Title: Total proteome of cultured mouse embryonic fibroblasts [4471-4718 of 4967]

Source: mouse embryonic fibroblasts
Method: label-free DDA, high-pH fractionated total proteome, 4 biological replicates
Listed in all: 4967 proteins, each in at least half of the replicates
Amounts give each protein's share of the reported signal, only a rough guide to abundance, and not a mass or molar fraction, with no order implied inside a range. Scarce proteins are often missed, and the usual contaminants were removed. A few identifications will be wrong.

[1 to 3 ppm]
ATP-binding cassette sub-family C member 4 (Abcc4) [E9Q236]; ATP-binding cassette sub-family D member 1 (Abcd1) [P48410]; Tyrosine-protein kinase ABL1 (Abl1) [P00520]; Alpha-actinin-2 (Actn2) [Q9JI91]; Ferroptosis suppressor protein 1 (Aifm2) [Q8BUE4]; Proline-rich AKT1 substrate 1 (Akt1s1) [Q9D1F4]; RAC-gamma serine/threonine-protein kinase (Akt3) [Q9WUA6]; UDP-N-acetylglucosamine transferase subunit ALG14 (Alg14) [Q9D081].
Angiomotin (Amot) [Q8VHG2]; Angiomotin-like protein 2 (Amotl2) [Q8K371]; Ankyrin repeat and IBR domain-containing protein 1 (Ankib1) [Q6ZPS6]; Ankyrin repeat domain-containing protein 10 (Ankrd10) [Q99LW0]; Serine/threonine-protein phosphatase 6 regulatory ankyrin repeat subunit B (Ankrd44) [B2RXR6]; Ankyrin repeat and SAM domain-containing protein 1A (Anks1a) [P59672]; Amyloid beta precursor protein binding family B member 2 (Apbb2) [Q9DBR4]; Aprataxin and PNK-like factor (Aplf) [Q9D842].
Rho GTPase-activating protein 19 (Arhgap19) [Q8BRH3]; Rho guanine nucleotide exchange factor 5 (Arhgef5) [E9Q7D5]; ADP-ribosylation factor-like protein 6 (Arl6) [O88848]; Actin-related protein 2/3 complex subunit 1A (Arpc1a) [Q9R0Q6]; Ankyrin repeat and SOCS box protein 6 (Asb6) [Q91ZU1]; Cyclic AMP-dependent transcription factor ATF-2 (Atf2) [P16951]; Phospholipid-transporting ATPase 11C (Atp11c) [Q9QZW0]; Probable phospholipid-transporting ATPase IIB (Atp9b) [P98195].
ATP synthase mitochondrial F1 complex assembly factor 1 (Atpaf1) [Q811I0]; Branched-chain alpha-ketoacid dehydrogenase kinase (Bckdk) [O55028]; B-cell CLL/lymphoma 9-like protein (Bcl9l) [Q67FY2]; Beclin-1 (Becn1) [O88597]; BRCA1-associated protein (Brap) [Q99MP8]; Peregrin (Brpf1) [B2RRD7]; Caspase activity and apoptosis inhibitor 1 (Caap1) [Q8VDY9]; Calmodulin-regulated spectrin-associated protein 2 (Camsap2) [Q8C1B1].
Calpain-15 (Capn15) [Q9JLG8]; Protein CASC3 (Casc3) [Q8K3W3]; Chromobox protein homolog 1 (Cbx1) [P83917]; Coiled-coil domain-containing protein 186 (Ccdc186) [Q8C9S4]; Hsp90 co-chaperone Cdc37-like 1 (Cdc37l1) [Q9CZP7]; Cyclin-dependent kinase 18 (Cdk18) [Q04899]; Chromodomain Y-like protein (Cdyl) [Q9WTK2]; Cyclic GMP-AMP synthase (Cgas) [Q8C6L5].
Conserved oligomeric Golgi complex subunit 7 (Cog7) [Q3UM29]; Collagen alpha-1(XVI) chain (Col16a1) [Q8BLX7]; Histone lysine acetyltransferase CREBBP (Crebbp) [P45481]; Macrophage colony-stimulating factor 1 (Csf1) [P07141]; Coxsackievirus and adenovirus receptor homolog (Cxadr) [P97792]; Cytohesin-1 (Cyth1) [Q9QX11]; Triacylglycerol hydrolase DDHD2 (Ddhd2) [Q80Y98]; Microprocessor complex subunit DGCR8 (Dgcr8) [Q9EQM6].
DnaJ homolog subfamily B member 2 (Dnajb2) [Q9QYI5]; Dedicator of cytokinesis protein 6 (Dock6) [Q8VDR9]; Dymeclin (Dym) [Q8CHY3]; Ectonucleoside triphosphate diphosphohydrolase 6 (Entpd6) [Q3U0P5]; DNA repair endonuclease XPF (Ercc4) [Q9QZD4]; Protein eva-1 homolog B (Eva1b) [Q8K2Y3]; Serine protease FAM111A (Fam111a) [Q9D2L9]; Protein FAM193A (Fam193a) [Q8CGI1].
Protein FAM210A (Fam210a) [Q8BGY7]; Protein FAM83D (Fam83d) [Q9D7I8]; F-box only protein 11 (Fbxo11) [Q7TPD1]; F-box only protein 5 (Fbxo5) [Q7TSG3]; Ferredoxin-2, mitochondrial (Fdx2) [Q9CPW2]; Tyrosine-protein kinase Fer (Fer) [P70451]; FH2 domain-containing protein 1 (Fhdc1) [Q3ULZ2]; Fidgetin-like protein 1 (Fignl1) [Q8BPY9].
Flt3-interacting zinc finger protein 1 (Fiz1) [Q9WTJ4]; Forkhead box protein J3 (Foxj3) [Q8BUR3]; Gigaxonin (Gan) [Q8CA72]; Glutamyl-tRNA(Gln) amidotransferase subunit B, mitochondrial (Gatb) [Q99JT1]; ADP-ribosylation factor-binding protein GGA3 (Gga3) [Q8BMI3]; Gamma-glutamylaminecyclotransferase (Ggact) [Q923B0]; Golgin subfamily A member 1 (Golga1) [Q9CW79]; Golgi membrane protein 1 (Golm1) [Q91XA2].
Protein GOLM2 (Golm2) [Q6P2L7]; RAB6-interacting golgin (Gorab) [Q8BRM2]; G-protein coupled receptor 176 (Gpr176) [Q80WT4]; Genetic suppressor element 1 (Gse1) [Q3U3C9]; Putative GTP-binding protein 6 (Gtpbp6) [Q3U6U5]; Histone H2AX (H2ax) [P27661]; Histone H2B type 2-B (H2bc18) [Q64525]; Haloacid dehalogenase-like hydrolase domain-containing 5 (Hdhd5) [Q91WM2].
3'-5' exoribonuclease HELZ2 (Helz2) [E9QAM5]; Helicase-like transcription factor (Hltf) [Q6PCN7]; Homer protein homolog 3 (Homer3) [Q99JP6]; Homologous recombination OB-fold protein (Hrob) [Q32P12]; (3R)-3-hydroxyacyl-CoA dehydrogenase (Hsd17b8) [P50171]; Checkpoint protein HUS1 (Hus1) [Q8BQY8]; IgE-binding protein (Iap) [P03975]; Integrator complex subunit 13 (IntS13) [Q8QZV7].
Integrator complex subunit 14 (Ints14) [Q8R3P6]; Integrator complex subunit 9 (Ints9) [Q8K114]; Integrin alpha-11 (Itga11) [P61622]; Integrin alpha-7 (Itga7) [Q61738]; Inositol 1,4,5-trisphosphate-gated calcium channel ITPR1 (Itpr1) [P11881]; Inositol 1,4,5-trisphosphate receptor-interacting protein-like 2 (Itpripl2) [Q3UV16]; Intersectin-2 (Itsn2) [Q9Z0R6]; KAT8 regulatory NSL complex subunit 3 (Kansl3) [A2RSY1].
Katanin p60 ATPase-containing subunit A1 (Katna1) [Q9WV86]; tRNA wybutosine-synthesizing protein 4 (Lcmt2) [Q8BYR1]; Galectin-8 (Lgals8) [Q9JL15]; Lysophospholipid acyltransferase LPCAT4 (Lpcat4) [Q6NVG1]; Phosphatidate phosphatase LPIN3 (Lpin3) [Q99PI4]; Leucine-rich repeat and calponin homology domain-containing protein 1 (Lrch1) [P62046]; Low-density lipoprotein receptor-related protein 12 (Lrp12) [Q8BUJ9]; Volume-regulated anion channel subunit LRRC8D (Lrrc8d) [Q8BGR2].
Leukocyte tyrosine kinase receptor (Ltk) [P08923]; Melanoma-associated antigen E1 (Magee1) [Q6PCZ4]; Membrane-associated guanylate kinase, WW and PDZ domain-containing protein 1 (Magi1) [Q6RHR9]; Calcium uniporter regulatory subunit MCUb, mitochondrial (Mcub) [Q810S1]; Mediator of RNA polymerase II transcription subunit 31 (Med31) [Q9CXU1]; [F-actin]-monooxygenase MICAL2 (Mical2) [Q8BML1]; Mid1-interacting protein 1 (Mid1ip1) [Q9CQ20]; Mesoderm induction early response protein 1 (Mier1) [Q5UAK0].
GATOR2 complex protein MIOS (Mios) [Q8VE19]; MIT domain-containing protein 1 (Mitd1) [Q8VDV8]; ATPase MORC2A (Morc2a) [Q69ZX6]; Small ribosomal subunit protein mS40 (Mrps18b) [Q99N84]; Myb/SANT-like DNA-binding domain-containing protein 2 (Msantd2) [Q6NZR2]; Myotubularin-related protein 10 (Mtmr10) [Q7TPM9]; Phosphatidylinositol-3,5-bisphosphate 3-phosphatase MTMR3 (Mtmr3) [Q8K296]; Peptide chain release factor 1-like, mitochondrial (Mtrf1l) [Q8BJU9].
E3 ubiquitin-protein ligase MYCBP2 (Mycbp2) [Q7TPH6]; Myosin-11 (Myh11) [O08638]; Myosin-7 (Myh7) [Q91Z83]; NEDD4-binding protein 1 (N4bp1) [Q6A037]; N-acylethanolamine-hydrolyzing acid amidase (Naaa) [Q9D7V9]; Nuclear distribution protein nudE-like 1 (Ndel1) [Q9ERR1]; Complex I intermediate-associated protein 30, mitochondrial (Ndufaf1) [Q9CWX2]; Nuclear factor of activated T-cells, cytoplasmic 4 (Nfatc4) [Q8K120].
Atrial natriuretic peptide receptor 2 (Npr2) [Q6VVW5]; Nuclear speckle splicing regulatory protein 1 (Nsrp1) [Q5NCR9]; tRNA (cytosine(72)-C(5))-methyltransferase NSUN6 (Nsun6) [Q7TS68]; 5'-nucleotidase domain-containing protein 1 (Nt5dc1) [Q8C5P5]; ADP-ribose pyrophosphatase, mitochondrial (Nudt9) [Q8BVU5]; Nucleoporin NUP42 (Nup42) [Q8CIC2]; ATPase PAAT (Paat) [Q9D2Q3]; PAN2-PAN3 deadenylation complex catalytic subunit Pan2 (Pan2) [Q8BGF7].
Poly(A) polymerase gamma (Papolg) [Q6PCL9]; Poly [ADP-ribose] polymerase 2 (Parp2) [O88554]; Beta-parvin (Parvb) [Q9ES46]; [Pyruvate dehydrogenase [acetyl-transferring]]-phosphatase 1, mitochondrial (Pdp1) [Q3UV70]; Phosphatidylinositol 4-kinase type 2-beta (Pi4k2b) [Q8CBQ5]; Membrane-associated phosphatidylinositol transfer protein 1 (Pitpnm1) [O35954]; Pleckstrin homology domain-containing family G member 2 (Plekhg2) [Q6KAU7]; DNA polymerase eta (Polh) [Q9JJN0].
DNA-directed RNA polymerase III subunit RPC3 (Polr3c) [Q9D483]; Protection of telomeres protein 1 (Pot1) [Q91WC1]; Protein phosphatase 1 regulatory subunit 12B (Ppp1r12b) [Q8BG95]; Protein prune homolog 2 (Prune2) [Q52KR3]; Proteasome assembly chaperone 3 (Psmg3) [Q9CZH3]; Prostate tumor-overexpressed gene 1 protein homolog (Ptov1) [Q91VU8]; Receptor-type tyrosine-protein phosphatase epsilon (Ptpre) [P49446]; Pseudouridylate synthase PUS7L (Pus7l) [Q8CE46].
Uncharacterized protein KIAA0930 homolog (Q3UE31); Glutamyl-tRNA(Gln) amidotransferase subunit A, mitochondrial (Qrsl1) [Q9CZN8]; Sulfhydryl oxidase 2 (Qsox2) [Q3TMX7]; R3H domain-containing protein 4 (R3hdm4) [Q4VBF2]; Rab11 family-interacting protein 1 (Rab11fip1) [Q9D620]; Ras-related protein Rab-3A (Rab3a) [P63011]; Cell cycle checkpoint protein RAD17 (Rad17) [Q6NXW6]; Helicase ARIP4 (Rad54l2) [Q99NG0].
Roquin-1 (Rc3h1) [Q4VGL6]; RCC1 and BTB domain-containing protein 1 (Rcbtb1) [Q6NXM2]; Transcription factor RelB (Relb) [Q04863]; Reticulophagy regulator 2 (Retreg2) [Q6NS82]; Guanine nucleotide exchange factor subunit RIC1 (Ric1) [Q69ZJ7]; E3 ubiquitin-protein ligase RNF31 (Rnf31) [Q924T7]; E3 ubiquitin-protein ligase RNF6 (Rnf6) [Q9DBU5]; Protein XRP2 (Rp2) [Q9EPK2].
Serine/Arginine-related protein 53 (Rsrc1) [Q9DBU6]; Regulator of telomere elongation helicase 1 (Rtel1) [Q0VGM9]; Replication termination factor 2 (Rtf2) [Q99K95]; Sterile alpha motif domain-containing protein 1 (Samd1) [D3YXK1]; Sphingomyelin synthase-related protein 1 (Samd8) [Q9DA37]; Histone deacetylase complex subunit SAP130 (Sap130) [Q8BIH0]; Protein strawberry notch homolog 2 (Sbno2) [Q7TNB8]; Saccharopine dehydrogenase-like oxidoreductase (Sccpdh) [Q8R127].
Schwannomin-interacting protein 1 (Schip1) [P0DPB4]; Selenocysteine lyase (Scly) [Q9JLI6]; Selenoprotein N (Selenon) [D3Z2R5]; Sentrin-specific protease 1 (Senp1) [P59110]; O-phosphoseryl-tRNA(Sec) selenium transferase (Sepsecs) [Q6P6M7]; Histone-lysine N-methyltransferase SETD1A (Setd1a) [E9PYH6]; Histone-lysine N-methyltransferase SETD2 (Setd2) [E9Q5F9]; SHC SH2 domain-binding protein 1 (Shcbp1) [Q9Z179].
Reduced folate transporter (Slc19a1) [P41438]; Mothers against decapentaplegic homolog 1 (Smad1) [P70340]; SWI/SNF-related matrix-associated actin-dependent regulator of chromatin subfamily D member 3 (Smarcd3) [Q6P9Z1]; Guanine nucleotide exchange protein SMCR8 (Smcr8) [Q3UMB5]; Small nuclear ribonucleoprotein-associated protein B (Snrpb) [P27048]; Sorting nexin-8 (Snx8) [Q8CFD4]; Spatacsin (Spg11) [Q3UHA3]; Sphingosine kinase 2 (Sphk2) [Q9JIA7].
Protein spinster homolog 1 (Spns1) [Q8R0G7]; Signal peptide peptidase-like 2A (Sppl2a) [Q9JJF9]; Signal transducer and activator of transcription 2 (Stat2) [Q9WVL2]; Signal transducer and activator of transcription 5A (Stat5a) [P42230]; Signal transducer and activator of transcription 5B (Stat5b) [P42232]; Serine/threonine-protein kinase 17B (Stk17b) [Q8BG48]; CST complex subunit STN1 (Stn1) [Q8K2X3]; Syntaxin-binding protein 4 (Stxbp4) [Q9WV89].
Tyrosine-protein kinase STYK1 (Styk1) [Q6J9G1]; Rho GTPase-activating protein SYDE1 (Syde1) [Q9DBZ9]; Tyrosine-protein kinase SYK (Syk) [P48025]; TGF-beta-activated kinase 1 and MAP3K7-binding protein 2 (Tab2) [Q99K90]; Transgelin-3 (Tagln3) [Q9R1Q8]; Protein TASOR (Tasor) [Q69ZR9]; Protein TASOR 2 (Tasor2) [Q5DTT3]; Deoxyribonuclease TATDN1 (Tatdn1) [Q6P8M1].
TBC1 domain family member 10A (Tbc1d10a) [P58802]; TBC1 domain family member 12 (Tbc1d12) [Q6A039]; TBC1 domain family member 25 (Tbc1d25) [A1A5B6]; Tyrosyl-DNA phosphodiesterase 2 (Tdp2) [Q9JJX7]; Methylcytosine dioxygenase TET3 (Tet3) [Q8BG87]; Transcription factor E3 (Tfe3) [Q64092]; 52 kDa repressor of the inhibitor of the protein kinase (Thap12) [Q9CUX1]; Thrombospondin-3 (Thbs3) [Q05895].
TATA element modulatory factor (Tmf1) [B9EKI3]; Tensin-2 (Tns2) [Q8CGB6]; Tonsoku-like protein (Tonsl) [Q6NZL6]; Three-prime repair exonuclease 1 (Trex1) [Q91XB0]; tRNA-splicing endonuclease subunit Sen54 (Tsen54) [Q8C2A2]; Thiosulfate sulfurtransferase (Tst) [P52196]; Tetratricopeptide repeat protein 21B (Ttc21b) [Q0HA38]; Tetratricopeptide repeat protein 5 (Ttc5) [Q99LG4].
Transcription termination factor 2 (Ttf2) [Q5NC05]; Tubulin alpha-8 chain (Tuba8) [Q9JJZ2]; Twinkle mtDNA helicase (Twnk) [Q8CIW5]; Thioredoxin reductase 3 (Txnrd3) [Q99MD6]; S-adenosyl-L-methionine-dependent tRNA 4-demethylwyosine synthase TYW1 (Tyw1) [Q8BJM7]; Ubiquitin-conjugating enzyme E2 A (Ube2a) [Q9Z255]; NEDD8-conjugating enzyme UBE2F (Ube2f) [Q9CY34]; Protein unc-119 homolog A (Unc119) [Q9Z2R6].
Ubiquinol-cytochrome c reductase complex assembly factor 4 (Uqcc4) [Q6RUT7]; Up-regulator of cell proliferation (Urgcp) [Q5NCI0]; Ubiquitin carboxyl-terminal hydrolase 25 (Usp25) [P57080]; Ubiquitin carboxyl-terminal hydrolase 38 (Usp38) [Q8BW70]; Ubiquitin carboxyl-terminal hydrolase 40 (Usp40) [Q8BWR4]; Spermatogenesis-defective protein 39 homolog (Vipas39) [Q8BGQ1]; Serine/threonine-protein kinase VRK2 (Vrk2) [Q8BN21]; Actin nucleation-promoting factor WASL (Wasl) [Q91YD9].
WD repeat-containing protein 41 (Wdr41) [Q3UDP0]; WD repeat-containing protein 90 (Wdr90) [Q6ZPG2]; E3 ubiquitin-protein ligase XIAP (Xiap) [Q60989]; Protein YIF1A (Yif1a) [Q91XB7]; Zinc finger FYVE domain-containing protein 1 (Zfyve1) [Q810J8]; Zinc finger FYVE domain-containing protein 16 (Zfyve16) [Q80U44]; Zinc finger matrin-type protein 2 (Zmat2) [Q9CPW7]; Zinc finger MYND domain-containing protein 19 (Zmynd19) [Q9CQG3].